## RFX4, Transcription factor RFX4 in Homo sapiens

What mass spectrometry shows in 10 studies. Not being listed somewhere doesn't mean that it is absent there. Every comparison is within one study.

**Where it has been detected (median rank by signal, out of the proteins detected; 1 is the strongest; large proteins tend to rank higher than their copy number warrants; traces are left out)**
testis — rank 2300 of 5700 (1 study)
LGG275 astrocytoma cells — rank 2800 of 5300 (1 study)
neural progenitor cells — rank 4500 of 7500 (2 studies, 4000 to 5000)
iPSC-derived neuronal cells — rank 4700 of 7600 (1 study)
iPSC-derived neural cells — rank 5200 of 8300 (1 study)

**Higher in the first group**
osteogenic induction for 14 days vs growth medium (day 0), mock control cells, in human ASC/TERT1 adipose-derived mesenchymal stem cells carrying an empty vector: 9.3x (n=3)
day 3 vs day 0 of neuronal induction, 2D culture, in human ReNcell neural stem cells differentiated into neurons: 2.2x (n=2)
day 8 vs day 0 of neuronal induction, 2D culture, in human ReNcell neural stem cells differentiated into neurons: 1.9x (n=2)
day 3 vs day 0 of neuronal induction, 3D culture, in human ReNcell neural stem cells differentiated into neurons: 2.3x (n=2)
day 8 vs day 0 of neuronal induction, 3D culture, in human ReNcell neural stem cells differentiated into neurons: 2.3x (n=2)
day 18 vs day 0 of neuronal induction, 3D culture, in human ReNcell neural stem cells differentiated into neurons: 2.8x (n=2)

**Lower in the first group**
day 60 vs day 40, in intact dorsal forebrain-enriched telencephalic organoids grown from human H9 embryonic stem cells: 1.3x (n=3)

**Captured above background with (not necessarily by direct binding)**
IQGAP3 promoter region 1 DNA pull-down vs control pull-down, in biotinylated DNA pull-downs from nuclear extracts of human glioblastoma stem cells: quantified only in promoter region 1 (n=2)
IQGAP3 promoter region 2 DNA pull-down vs control pull-down, in biotinylated DNA pull-downs from nuclear extracts of human glioblastoma stem cells: quantified only in promoter region 2 (n=2)